Title: PF3D7_1410200 (CTP synthase), Plasmodium falciparum [Q8ILZ3]

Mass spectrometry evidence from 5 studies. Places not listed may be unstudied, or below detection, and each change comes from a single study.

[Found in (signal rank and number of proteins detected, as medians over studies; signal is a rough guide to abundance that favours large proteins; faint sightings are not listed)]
* asexual blood stage (Plasmodium falciparum with Homo sapiens): #450 of 5900 (1 study)
* stage V gametocytes: #580 of 2300 (1 study)
* cultured cells (Plasmodium falciparum with Homo sapiens): #760 of 2600 (1 study)
* cultured cells: #990 of 3800 (2 studies, 740 to 1200)
* gametocytes: #2400 of 4300 (1 study)